## Metabolite differences between multidrug-resistant NCI/ADR-RES and parental OVCAR-8 human ovarian cancer cells

NCI/ADR-RES is a multidrug-resistant derivative of the OVCAR-8 ovarian cancer line, selected over a long period in doxorubicin. It overexpresses ATP-binding cassette efflux pumps such as P-glycoprotein, which use ATP to push drugs out of the cell. Equal numbers of cells from both lines, grown in the same medium, were extracted and profiled by reversed-phase LC-MS in positive mode. The aim was to see whether the resistant cells rely more on mitochondrial metabolism.

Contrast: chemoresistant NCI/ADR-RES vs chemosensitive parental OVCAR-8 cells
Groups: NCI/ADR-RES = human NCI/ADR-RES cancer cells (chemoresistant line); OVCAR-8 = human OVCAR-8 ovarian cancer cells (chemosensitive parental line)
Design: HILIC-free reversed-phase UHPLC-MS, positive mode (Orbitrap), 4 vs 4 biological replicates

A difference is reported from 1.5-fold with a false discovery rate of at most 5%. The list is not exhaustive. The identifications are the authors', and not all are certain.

Of 70 compounds tested, 12 were higher and 13 lower in “NCI/ADR-RES” than in “OVCAR-8”.

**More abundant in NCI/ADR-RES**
metabolite	fold	consistent_replicates
Adenylosuccinic acid	20-fold	4/4
AMP	18-fold	4/4
GMP	17-fold	4/4
IMP	16-fold	4/4
Ornithine	15-fold	4/4
ATP	4-fold	4/4
GDP	2.8-fold	4/4
Cystathionine	2.3-fold	4/4
Citrulline	2.1-fold	4/4
Homocysteine	2.1-fold	4/4
5-Hydroxyindoleacetic acid	1.8-fold	4/4
Nicotinamide	1.7-fold	4/4

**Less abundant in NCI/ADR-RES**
metabolite	fold	consistent_replicates
Guanine	5.7-fold	4/4
CAR 4:0	4.7-fold	4/4
gamma-Glutamylglutamine	4.5-fold	4/4
CAR 3:0	4-fold	4/4
Taurine	2.6-fold	4/4
Quinolinic acid	2.5-fold	4/4
Phosphoserine	2.3-fold	4/4
Spermine	2.1-fold	4/4
Xanthine	2.1-fold	4/4
CAR 2:0	2.1-fold	4/4
Hypotaurine	2-fold	4/4
Spermidine	1.9-fold	4/4
Uracil	1.7-fold	4/4

Purine nucleotides stand out in the resistant line: adenylosuccinate, IMP, AMP and GMP are all strongly raised, and ATP and GDP are also higher. Short-chain acylcarnitines, taurine and the polyamines spermine and spermidine are lower. Because the resistant line arose through prolonged drug selection, these differences reflect everything that diverged between the two lines, not only the efflux pumps.